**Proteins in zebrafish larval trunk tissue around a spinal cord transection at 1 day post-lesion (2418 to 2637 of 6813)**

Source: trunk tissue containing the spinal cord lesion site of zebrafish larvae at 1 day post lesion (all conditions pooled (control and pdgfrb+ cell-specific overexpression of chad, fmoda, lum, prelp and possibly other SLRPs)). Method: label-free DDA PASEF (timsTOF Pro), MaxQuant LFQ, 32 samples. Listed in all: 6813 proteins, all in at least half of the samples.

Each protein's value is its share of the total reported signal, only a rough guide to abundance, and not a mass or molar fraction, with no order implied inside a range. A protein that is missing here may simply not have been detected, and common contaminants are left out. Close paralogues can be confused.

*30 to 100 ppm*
* Tryptophanyl-tRNA synthetase (A0A0G2KLM5)
* Uncharacterized protein (A0A0G2KYP3)
* Uncharacterized protein (A0A2R8RRY0)
* Acaa1 protein (acaa1) [Q6GQN6]
* Acyl-CoA thioesterase 9, tandem duplicate 1 (acot9.1) [F1R961]
* Acyl-coenzyme A oxidase (acox1) [F1R071]
* Acyl-CoA synthetase long chain family member 2 (acsl6) [E7F351]
* N-acyl-aromatic-L-amino acid amidohydrolase (carboxylate-forming) B (acy3.2) [Q6DHQ3]
* Adducin 3 (gamma) a (add3a) [Q1LUP2]
* Mitochondrial inner membrane m-AAA protease component AFG3L1 (afg3l1) [E7F6D6]
* AFG3-like AAA ATPase 2 (afg3l2) [A9JRG9]
* Peptidylprolyl isomerase (aip) [A0A0R4IW96]
* Alpha-1,3/1,6-mannosyltransferase ALG2 (alg2) [F1QPS1]
* AMP deaminase (ampd3b) [Q1LYD7]
* Annexin (anxa1d) [A0A0G2L5W0]
* AP-1 complex subunit gamma (ap1g1) [A0A0R4IU05]
* AP-3 complex subunit delta (ap3d1) [B7ZUU8]
* MICOS complex subunit (apooa) [Q3B747]
* Coatomer subunit delta (arcn1a) [Q7ZW27]
* ADP-ribosylation factor 6 (arf6a) [Q6P2U5]
* AT-rich interactive domain 1Ab (SWI-like) (arid1ab) [A0A2R8QFG7]
* AT-rich interactive domain-containing protein 3A (arid3a) [A2BEA6]
* ArfGAP with SH3 domain, ankyrin repeat and PH domain 2b (asap2b) [Q5TZC7]
* Ubiquitin-like-conjugating enzyme ATG3 (atg3) [Q6PFS7]
* BCL2-associated athanogene 2 (bag2) [B8A454]
* BMP2-inducible kinase (bmp2k) [A0A0R4IUS2]
* Bromodomain-containing 3a (brd3a) [F1QQP6]
* eIF5-mimic protein 1 (bzw2) [Q1LUC1]
* Complement component c3b, tandem duplicate 2 (c3b.2) [A5PMP8]
* C6 protein (c6) [Q6PFT2]
* Uncharacterized protein (CABZ01073118.1) [A0A2R8RRP1]
* Caldesmon 1a (cald1a) [A0A2R8QRU4]
* Coiled-coil domain-containing 51 (ccdc51) [F1QRW6]
* Cadherin 15, type 1, M-cadherin (myotubule) (cdh15) [E9QEL7]
* Cadherin-2 (cdh2) [Q90275]
* CDK5 regulatory subunit-associated protein 3 (cdk5rap3) [A0A2R8PZ44]
* Complement factor B (cfb) [F1R886]
* Cytoskeleton-associated protein 5 (ckap5) [A0A0R4IQI9]
* Chloride intracellular channel 6 (clic6) [A0A286YBT4]
* CAP-GLY domain-containing linker protein 2 (clip2) [F1QIN6]
* Citrate lyase beta-like (clybl) [Q1JPT8]
* Carboxymethylenebutenolidase homolog (cmbl) [A7MBU9]
* Canopy FGF-signaling regulator 2 (cnpy2) [Q2L6L0]
* Collagen type XI alpha-1b (col11a1b) [D6MUD3]
* Catechol O-methyltransferase B (comtb) [A4IG53]
* COP9 signalosome complex subunit 5 (cops5) [Q6PC30]
* Coatomer subunit zeta (copz2) [Q6DKF5]
* Cleavage and polyadenylation specificity factor subunit 1 (cpsf1) [A0A0R4IC37]
* Tyrosine-protein kinase (csk) [A0JMN4]
* Protein-serine/threonine phosphatase (ctdsplb) [A0A0R4IYK3]
* Catenin, beta-like 1 (ctnnbl1) [Q6P4V4]
* Cytochrome P450, family 20, subfamily A, polypeptide 1 (cyp20a1) [F1QHW0]
* Drebrin-like b (dbnlb) [E7EXG2]
* RNA helicase (ddx18) [F1QLW8]
* Probable ATP-dependent RNA helicase DDX46 (ddx46) [Q4TVV3]
* Diacylglycerol kinase (dgkaa) [Q1ECW5]
* Dynein, axonemal, heavy chain 6 (dnah7l) [A0A2R8QB87]
* DnaJ heat shock protein family (Hsp40) member B1b (dnajb1b) [B8JM56]
* Developmentally-regulated GTP-binding protein 2 (drg2) [Q6TH20]
* Eukaryotic elongation factor 2 kinase (eef2k) [Q6DGE0]
* Aminopeptidase (erap1b) [A2BGR0]
* EWS RNA-binding protein 1a (ewsr1a) [A0A0B4J1A5]
* Niban apoptosis regulator 2b (fam129bb) [F1R7A2]
* Farnesyl diphosphate synthase (farnesyl pyrophosphate synthetase, dimethylallyltranstransferase, geranyltranstransferase) (fdps) [F1QEG3]
* Mitochondrial fission 1 protein (fis1) [A0A2R8Q8G0]
* Peptidylprolyl isomerase (fkbp10b) [B3DKC0]
* GABA(A) receptor-associated protein b (gabarapa) [Q6PSS4]
* Aldose 1-epimerase (galm) [B7ZDA2]
* Glutaryl-CoA dehydrogenase b (gcdhb) [A0A0R4ILN2]
* Glycerate kinase (glyctk) [F8W2P6]
* Guanine nucleotide-binding protein (G protein), alpha-inhibiting activity polypeptide 1 (gnai1) [Q7T3D3]
* Guanine nucleotide-binding protein-like 3 (gnl3) [Q6DRP2]
* Glutamate-rich WD repeat-containing 1 (grwd1) [F1QGP3]
* HBS1-like protein (hbs1l) [F1Q5Z6]
* HEAT repeat-containing protein 1 (heatr1) [A0A0R4IAU8]
* HEAT repeat-containing 3 (heatr3) [Q6P3I0]
* High mobility group AT-hook 2 (hmga2) [Q6P038]
* Homer scaffold protein 2 (homer2) [F1QT65]
* Heat shock protein b8 (hspb8) [A2BHS1]
* ELAV-like protein (hug) [Q9PTK4]
* IL-4RA-like protein 1 soluble form (il4r.1) [B2BJ87]
* Internexin neuronal intermediate filament protein, alpha b (inab) [F1Q8F1]
* itih3b.2 [A0A0R4IT72]
* Ubiquitinyl hydrolase 1 (josd2) [F1QCJ5]
* Junctophilin (jph1b) [Q1ECU7]
* Kynurenine 3-monooxygenase (kmo) [Q1RLY6]
* Importin subunit alpha-6 (kpna5) [Q503E9]
* Laminin, gamma 2 (lamc2) [A0A0R4IVT4]
* Tetratricopeptide repeat domain 37 (LOC100332172) [E7F2R1]
* Low density lipoprotein receptor-related protein 1Ab (lrp1ab) [F1QY34]
* U6 snRNA-associated Sm-like protein LSm4 (lsm4) [Q6P6E4]
* Latent-transforming growth factor beta-binding protein 1 (ltbp1) [X1WBQ9]
* Lysozyme g (lygl1) [Q6DH80]
* Mitogen-activated protein kinase kinase 4a (map2k4a) [B1NA68]
* Chromosome 2 open reading frame 6 (mob1bb) [Q6TH39]
* Mannose-6-phosphate isomerase (mpi) [Q3ZB95]
* Large ribosomal subunit protein uL23m (mrpl23) [Q6IQS9]
* Large ribosomal subunit protein uL24m (mrpl24) [Q6DH02]
* Mitochondrial ribosomal protein L48 (mrpl48) [F1QEF5]
* 28S ribosomal protein S18-2, mitochondrial (mrps18b) [Q566S7]
* Mitochondrial ribosomal protein S30 (mrps30) [A0A0R4IFK5]
* Small ribosomal subunit protein uS7m (mrps7) [Q498Z6]
* Myosin, heavy chain 14, non-muscle (myh14) [E7FGF6]
* Myosin heavy chain 4 (myhc4) [A2BGX6]
* N-alpha-acetyltransferase 50 (naa50) [Q6DBY2]
* NDRG family member 4 (ndrg4) [A6XCT1]
* NADH dehydrogenase [ubiquinone] 1 alpha subcomplex assembly factor 4 (ndufaf4) [E7FDX3]
* Nipped-B-like protein A (nipbla) [F5HSE3]
* GTPase NRas (nras) [P79737]
* Neuronal cell adhesion molecule a (nrcama) [Q5TYT1]
* Cytosolic Fe-S cluster assembly factor nubp1 (nubp1) [Q6P298]
* Nuclear distribution protein C homolog (nudc) [Q6NV13]
* Optineurin (optn) [Q5RI56]
* Protein kinase C and casein kinase substrate in neurons 3 (pacsin3) [Q7ZUY8]
* Palm2 and akap2 fusion (palm2akap2) [A0A2R8RS96]
* 3-phosphoadenosine-5-phosphosulfate synthase (papss1) [B3DJF3]
* Pre-B-cell leukemia homeobox-interacting protein 1a (pbxip1a) [F1RDW1]
* Protein-L-isoaspartate(D-aspartate) O-methyltransferase (pcmt) [Q92047]
* PDZ and LIM domain 5b (pdlim5b) [F1QSU4]
* Phosphoacetylglucosamine mutase (pgm3) [F1QHK0]
* Histone H2A (phc2b) [Q7ZTT0]
* Phosphatidylinositol 5-phosphate 4-kinase type-2 gamma (pip4k2c) [Q6IQE1]
* Procollagen-lysine 5-dioxygenase (plod3) [A3KNH4]
* RNA-binding protein PNO1 (pno1) [Q6VEU3]
* Inorganic diphosphatase (ppa2) [A0A0R4IRJ2]
* Serine/threonine-protein phosphatase (ppp1caa) [Q6NSN6]
* Protein phosphatase 1 regulatory subunit 7 (ppp1r7) [Q32PL1]
* Protein kinase C iota type (prkci) [Q90XF2]
* PRP6 homolog (prpf6) [A0A2R8PWG5]
* Peripherin (prph) [Q502Q7]
* Phosphoribosyl pyrophosphate synthetase-associated protein 1 (prpsap1) [A0A0G2KZE8]
* Protein PRRC1 (prrc1) [Q5XJA3]
* Phosphatidylinositol 3,4,5-trisphosphate 3-phosphatase and dual-specificity protein phosphatase PTEN (ptena) [Q6TGR7]
* Protein tyrosine kinase 7a (ptk7a) [E7F2R9]
* Aminoacyl-tRNA hydrolase (ptrh2) [F1Q6B2]
* RAB11a, member RAS oncogene family,-like (rab11al) [F1RDZ1]
* Double-strand-break repair protein rad21 homolog A (rad21a) [Q6TEL1]
* mRNA export factor (rae1) [Q7ZWF0]
* Small monomeric GTPase (rap2b) [Q7SY59]
* RNA-binding motif protein 12 (rbm12) [A0A0R4INU1]
* Mitochondrial Rho GTPase 2 (rhot2) [Q32LU1]
* Ribosome-binding protein 1b (rrbp1b) [A0A2R8QNM4]
* RNA transcription, translation and transport factor protein (rtraf) [Q7ZUH1]
* Phosphatidylinositol-3-phosphatase SAC1-A (sacm1la) [A4VCH0]
* Phosphatidylinositol-3-phosphatase SAC1-B (sacm1lb) [F1QG78]
* Histone deacetylase complex subunit SAP18 (sap18) [Q6PC41]
* Protein scribble homolog (scrib) [Q4H4B6]
* SEC31 homolog B, COPII coat complex component (sec31b) [E7F114]
* Septin 12 (sept12) [E7FGH0]
* Serine (or cysteine) peptidase inhibitor, clade H, member 2 (serpinh2) [F1QQ30]
* Splicing factor 3b, subunit 2 (sf3b2) [A7YT51]
* Gamma-sarcoglycan (sgcg) [F1Q504]
* SH3 domain-binding glutamic acid-rich-like protein (sh3bgrl) [Q7T2A8]
* Endophilin-B1 (sh3glb1a) [F1QGH8]
* Uncharacterized protein LOC678627 (si:busm1-211o13.10) [Q1RM52]
* NEDD8-conjugating enzyme UBC12 (si:ch1073-205c8.4) [A0A0R4IUU4]
* Si:ch211-113g11.6 (si:ch211-113g11.6) [A3KH15]
* Si:ch211-198a12.6 (si:ch211-198a12.6) [B8A688]
* Si:ch211-286o17.1 (si:ch211-286o17.1) [A0A0R4IT40]
* Intercellular adhesion molecule 1 isoform X2 (si:ch211-74m13.1) [F6PEJ8]
* UDP-glucuronosyltransferase (si:ch73-334d15.1) [E7F408]
* Si:dkey-111e8.1 (si:dkey-111e8.1) [A0A0R4IQ14]
* Aminoacyl-tRNA hydrolase (si:dkey-19e4.5) [E7F4Q9]
* Ecm29 proteasome adaptor and scaffold (si:dkey-245p14.7) [B8A5L1]
* Si:dkey-40c11.2 (si:dkey-40c11.2) [F1QWF1]
* Si:dkey-51e6.1 (si:dkey-51e6.1) [Q5TYP3]
* Uncharacterized protein (si:rp71-17i16.4) [A0A2R8QMW7]
* Solute carrier family 25 member 23a (slc25a23a) [R4GDS9]
* Prestin (slc26a5) [Q7T2C4]
* Solute carrier family 35 member C2 (slc35c2) [E7EXF3]
* Brahma protein-like protein 1 (smarca4a) [Q7ZSY3]
* Structural maintenance of chromosomes protein (smc2) [B8A5K9]
* WD40 repeat-containing protein SMU1 (smu1) [Q7ZVA0]
* Small nuclear ribonucleoprotein Sm D3 (snrpd3) [B0V1I0]
* Sm protein F (snrpf) [A0A0R4IHJ1]
* Sorting nexin (snx6) [F8W5C6]
* Suppressor of tumorigenicity 14 protein homolog (st14) [H9GXL1]
* Signal transducer and activator of transcription (stat5a) [Q68SP3]
* Activated RNA polymerase II transcriptional coactivator p15 (sub1b) [Q6DGP6]
* Small ubiquitin-related modifier 1 (sumo1) [Q7SZR5]
* Tax1-binding protein 3 (tax1bp3) [Q8AWD4]
* Tubulin folding cofactor B (tbcb) [A8DZJ0]
* TRPM8 channel-associated factor homolog (tcaf) [A4IG42]
* Si:ch1073-392o20.2 (tgoln2) [A0A0R4IJR7]
* THO complex subunit 5 homolog (thoc5) [Q6NY52]
* TIP41-like protein (tiprl) [F1QRY4]
* Tight junction protein 1a (tjp1a) [E9QET4]
* Tight junction protein 2a (zona occludens 2) (tjp2a) [F6PEN0]
* Calcium load-activated calcium channel (tmco1) [Q6DGW9]
* Transmembrane p24-trafficking protein 7 (tmed7) [F1RAM9]
* Thioredoxin-related transmembrane protein 2-B (tmx2b) [Q6IQC7]
* Tensin 1b (tns1b) [F1Q649]
* Mitochondrial import receptor subunit TOM7 homolog (tomm7) [Q0P4E8]
* Tubulin polymerization-promoting protein family member 3 (tppp3) [E7FG48]
* Transformer 2 alpha homolog (tra2a) [Q7T2A0]
* Tripartite motif-containing 63b (trim63b) [B8JI86]
* Tetratricopeptide repeat domain 5 (ttc5) [F1QKY3]
* Gamma-tubulin complex component (tubgcp3) [B8A509]
* Ubiquitin-like modifier-activating enzyme 5 (uba5) [X1WER2]
* Ubiquitin-associated protein 2-like (ubap2l) [Q1L8T3]
* UDP-glucuronosyltransferase (ugt1b4) [F1QEF1]
* Ubiquitin-specific peptidase 39 (usp39) [A3KQ59]
* Utrophin (utrn) [A0A0H2UKN4]
* Vesicle-associated membrane protein 3 (Cellubrevin) (vamp3) [Q6IQK3]
* Serine/threonine-protein kinase VRK1 (vrk1) [Q7ZUS1]
* Visinin-like protein 1 (vsnl1a) [F6NI63]
* WD repeat domain 36 (wdr36) [A3KPR1]
* Wnt ligand secretion mediator (wls) [F2Z4U3]
* Uncharacterized protein (wu:fb16f03) [A0A2R8QH90]
* Transmembrane protein 263-B-like (wu:fc17e06) [Q5XJU2]
* X-ray repair cross-complementing protein 5 (xrcc5) [A0A0R4IB13]
* Protein YIF1B (yif1b) [Q5U3G6]
* Protein archease (zbtb8os) [Q566V0]
* Zinc finger CCCH domain-containing protein 15 (zc3h15) [Q803J8]
* Transitional endoplasmic reticulum ATPase (zgc:136908) [Q29RA2]
* Zgc:153675 (zgc:153675) [F1QZ92]
* zgc:194398 [F1QBW8]
* DNA photolyase (zgc:66475) [Q7SYI9]
* 4-hydroxy-2-oxoglutarate aldolase, mitochondrial (zgc:77082) [Q6NY77]
* RAB7b, member RAS oncogene family (zgc:91909) [Q6GQM5]